**Alkaline phosphatase, placental type (ALPP), Homo sapiens**

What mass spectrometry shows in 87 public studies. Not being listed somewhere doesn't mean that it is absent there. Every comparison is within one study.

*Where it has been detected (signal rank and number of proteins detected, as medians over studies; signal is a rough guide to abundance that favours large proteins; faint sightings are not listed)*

* ABC-1 cells  rank 200 of 3300 (1 study)
* ES-2 cells  rank 240 of 4800 (1 study)
* cervical squamous cell carcinoma cells  rank 310 of 6300 (1 study)
* JHOC-5 cells  rank 380 of 5100 (1 study)
* NCI-H1568 cells  rank 530 of 7200 (1 study)
* NIH:OVCAR-3 cells  rank 440 of 4900 (1 study)
* placental villi  rank 370 of 3200 (1 study)
* trophectoderm-like cells  rank 610 of 8600 (1 study)
* LM3 cells  rank 500 of 5300 (1 study)
* uterine fluid  rank 340 of 2400 (1 study)
* placental villi (Homo sapiens with Zika virus)  rank 420 of 3200 (1 study)
* placenta  rank 340 of 2000 (2 studies, 99 to 570)
* SCC13 cells  rank 530 of 4400 (1 study)
* gastric cancer cell lines  rank 720 of 7500 (1 study)
* HPAC cells  rank 550 of 4300 (2 studies, 490 to 610)
* SCC61 cells  rank 500 of 3300 (1 study)
* AsPC-1 cells  rank 640 of 4600 (2 studies, 470 to 810)
* CaOV3 cells  rank 700 of 5000 (1 study)
* IGROV1 cells  rank 860 of 5200 (1 study)
* naive pluripotent stem cells  rank 910 of 4300 (1 study)
* OVSAHO cells  rank 990 of 5000 (1 study)
* EGI-1 cells  rank 1200 of 5800 (1 study)
* HaCaT cells  rank 1100 of 4900 (6 studies, 520 to 2000)
* RT-112 cells  rank 900 of 2600 (1 study)
* Capan-2 cells  rank 1100 of 3700 (2 studies, 760 to 1400)
* SiHa cells  rank 700 of 1400 (1 study)
* HPAF-II cells  rank 1500 of 4900 (1 study)
* HaCaT cells (Homo sapiens with Human alphaherpesvirus 1)  rank 1800 of 5800 (1 study)
* MDA-MB-468 cells  rank 2300 of 8800 (2 studies, 1800 to 2800)
* A2780 cells  rank 2100 of 6300 (2 studies, 320 to 3900)
* JSQ-3 cells  rank 1500 of 3300 (1 study)
* Caco-2 cells  rank 2200 of 6300 (2 studies, 1700 to 2700)
* BT-20 cells  rank 2500 of 8100 (1 study)
* HSC-6 cells  rank 1800 of 3200 (1 study)
* SCaBER cells  rank 2300 of 5400 (1 study)
* NCI-H1650 cells  rank 1900 of 3300 (1 study)
* MCF10A cells  rank 2800 of 6800 (2 studies, 1500 to 4100)
* Panc-1 cells  rank 3200 of 8400 (3 studies, 1300 to 5400)
* olfactory neuroepithelial cells  rank 1900 of 2900 (1 study)
* skin fibroblasts  rank 2300 of 4100 (1 study)
* ovarian tumor  rank 3000 of 6400 (1 study)
* OECM-1 cells  rank 3100 of 6700 (1 study)
* SW480 cells  rank 3600 of 8500 (2 studies, 3500 to 3600)
* DLD-1 cells  rank 2500 of 3800 (3 studies, 1700 to 3300)
* placenta barrier model  rank 3700 of 7000 (1 study)
* Calu-3 cells (Homo sapiens with Severe acute respiratory syndrome coronavirus 2)  rank 3800 of 7400 (1 study)
* low-grade serous ovarian carcinoma cell lines  rank 3700 of 5500 (1 study)
* SW620 cells  rank 4600 of 7900 (1 study)
* colon organoids  rank 4400 of 6800 (1 study)
* cultured cancer cells  rank 5200 of 8300 (1 study)
* KYSE-270 cells  rank 5600 of 8300 (1 study)
* LS180 cells  rank 6800 of 11000 (1 study)

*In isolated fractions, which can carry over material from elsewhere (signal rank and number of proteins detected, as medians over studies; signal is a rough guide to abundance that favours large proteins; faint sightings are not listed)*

* PNT2 cells, membranes  rank 67 of 3000 (1 study)
* SiHa cells, cytoplasm  rank 73 of 2200 (1 study)
* placenta, culture medium  rank 40 of 490 (1 study)
* Caco-2 cells, extracellular vesicles  rank 75 of 1700 (1 study)
* Capan-2 cells, culture medium  rank 61 of 560 (1 study)
* LoVo cells, extracellular vesicles  rank 130 of 2000 (1 study)
* placenta, extracellular matrix  rank 120 of 1100 (1 study)
* DOK cells, migrasomes  rank 210 of 2300 (1 study)
* 16HBE14o- cells, extracellular vesicles  rank 160 of 1200 (1 study)
* HaCaT cells, cell surface  rank 160 of 1100 (1 study)
* H2228 cells, culture medium  rank 180 of 1300 (1 study)
* amniotic fluid, extracellular vesicles  rank 360 of 4100 (2 studies, 190 to 520)
* RL95-2 cells, extracellular vesicles  rank 230 of 1400 (1 study)
* pancreatic cancer cell lines, cell surface  rank 360 of 3600 (1 study)
* PC-3 cells, extracellular vesicles  rank 620 of 3600 (1 study)
* bronchoalveolar lavage fluid, depleted of abundant proteins  rank 460 of 1700 (1 study)
* ascites, extracellular vesicles  rank 860 of 2900 (1 study)

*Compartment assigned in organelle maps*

* plasma membrane  CFBE41o- cells

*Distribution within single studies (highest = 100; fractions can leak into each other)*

* stomach cancer cell lines 100, esophagus cancer cell lines 67, large intestine cancer cell lines 65, urinary tract cancer cells 49, down to biliary tract cancer cell lines 17
* ABC-1 cells 100, PC-3 cells 10
* HCC1937 cells 100, HCC1954 cells 30, SK-BR-3 cells 25, HCC70 cells 22, down to MCF7 cells 14
* BT-20 cells 100, HCC1419 cells 16, HCC1143 cells 15, SUM149PT cells 12, down to T47D cells 8
* HCC1937 cells 100, MDA-MB-468 cells 22, BT-549 cells 12, MDA-MB-453 cells 12, down to HCC2157 cells 9
* PNT2 cells membranes 100, Caco-2 cells membranes 5
* HPAC cells 100, AsPC-1 cells 79, PANC-1 cells 22, SW1990 cells 10
* PH5CM-LTb1 cells 100, PH5CH-LTm cells 24, Huh-6 cells 19, PH5CH cells 15, down to HLF cells 1
* NCI-H1437 cells culture medium 100

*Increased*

* gefitinib (24 h) vs untreated, both with control siRNA, in human A431 epidermoid carcinoma cells: 1.6× (n=3)
* gefitinib (48 h) vs untreated, both with control siRNA, in human A431 epidermoid carcinoma cells: 2.2× (n=3)
* gefitinib (48 h) vs untreated, both with BCL6 siRNA, in human A431 epidermoid carcinoma cells: 1.7× (n=3)
* dexamethasone (1 µM, 48 h) vs untreated, in human A549 lung adenocarcinoma cells: 2.4× (n=4)
* term vs second trimester gestation, in extracellular vesicles isolated from human amniotic fluid: 20× (n=6)
* alpha variant SARS-CoV-2 (7 days) vs not infected, in human Calu-3 lung adenocarcinoma cells: 1.4× (n=3)
* STM METTL3 inhibitor vs DMSO, in cultured human cells: 1.8× (n=4)
* day 1 vs day 0 of neuronal differentiation, in H9 human embryonic stem cells differentiating into induced neurons by NGN2 induction: 2.5× (n=2)
* day 2 vs day 0 of neuronal differentiation, in H9 human embryonic stem cells differentiating into induced neurons by NGN2 induction: 4× (n=2)
* day 4 vs day 0 of neuronal differentiation, in H9 human embryonic stem cells differentiating into induced neurons by NGN2 induction: 2.7× (n=2)
* day 6 vs day 0 of neuronal differentiation, in H9 human embryonic stem cells differentiating into induced neurons by NGN2 induction: 1.9× (n=2)
* day 10 vs day 0 of neuronal differentiation, in H9 human embryonic stem cells differentiating into induced neurons by NGN2 induction: 1.3× (n=2)
* chronic BRAF-inhibitor resistant vs parental, both DMSO-treated, in human K029A melanoma cells: 8.7× (n=3)
* palbociclib (7 days) vs DMSO, in serum-containing medium, in human MDA-MB-231 breast cancer cells: 4.1× (n=2)
* palbociclib (7 days) vs DMSO, serum-free medium for the last 24 h, in human MDA-MB-231 breast cancer cells: 3.2× (n=3)
* IFN-γ (48 h) vs no IFN-γ, both with negative control siRNA, in human NCI-H1944 lung adenocarcinoma cells: 1.4× (n=3)
* RMC-7977 (24 h) vs DMSO, in human PANC-1 pancreatic cancer cells: 1.7× (n=3)
* RMC-7977 (168 h) vs DMSO, in human PANC-1 pancreatic cancer cells: 9.7× (n=3)
* 5 uM brequinar (24 h) vs DMSO, in human PaTu-8902 pancreatic cancer cells: 1.3× (n=3)
* 500 nM brequinar (7 days) vs DMSO, in human PaTu-8902 pancreatic cancer cells: 1.6× (n=3)
* 5 uM brequinar (7 days) vs DMSO, in human PaTu-8902 pancreatic cancer cells: 2.2× (n=3)
* KSFM vs MEM culture medium in RWPE-1 cells, in human RWPE-1 benign prostate epithelial cells: 1.8× (n=3)
* 2% DMSO vs N2B27 medium without DMSO, in human naive pluripotent stem cells differentiated in 2D culture toward trophectoderm: 3.8×

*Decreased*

* SARS-CoV-2 infection (24 h) vs mock, in human Caco-2 cells: 1.4× (n=3)
* Torin plus CK2 inhibitor vs Torin alone, in cultured human cells (FamB set): 1.6× (n=4)
* IL-1β vs vehicle control, in human HaCaT keratinocyte cell pellets: 1.9× (n=5)
* gefitinib-resistant HCC827/GR vs parental HCC827, in human HCC827 lung adenocarcinoma cells: quantified only in HCC827 parental (n=3)
* erdafitinib-resistant vs parental, in human JMSU1 bladder cancer cells: quantified only in parental (n=3)
* LNCaP prostate cancer cells vs benign RWPE-1 cells, both in MEM, in human LNCaP prostate cancer cells vs human RWPE-1 benign prostate epithelial cells: quantified only in RWPE-1 MEM (n=3)
* SW620 vs SW480 cells, in human SW620 colorectal adenocarcinoma cells vs human SW480 colorectal adenocarcinoma cells: 1.9× (n=3)

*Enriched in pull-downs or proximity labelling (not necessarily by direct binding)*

* basolateral biotinylated pull-down vs non-biotinylated background, in NeutrAvidin pull-downs from polarized human T84 cell monolayers on transwell inserts: 19× (n=4)

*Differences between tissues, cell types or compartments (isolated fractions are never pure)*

* KURAMOCHI vs NIHOVCAR3 cells, in Homo sapiens: quantified only in NIHOVCAR3 (n=6)
* KURAMOCHI vs CAOV3 cells, in Homo sapiens: quantified only in CAOV3 (n=6)

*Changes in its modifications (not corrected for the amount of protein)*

* S114 phosphorylation (P05187): 10% serum (10 min) vs untreated, in human DLD-1 cells: 3.8× lower (n=4)
* S114 phosphorylation (P05187): 10% serum (10 min) vs untreated, in human HaCaT cells: 1.6× lower (n=4)
* S114 phosphorylation (P05187): 10% serum (10 min) vs untreated, in human ML-1 cells: 12× lower (n=4)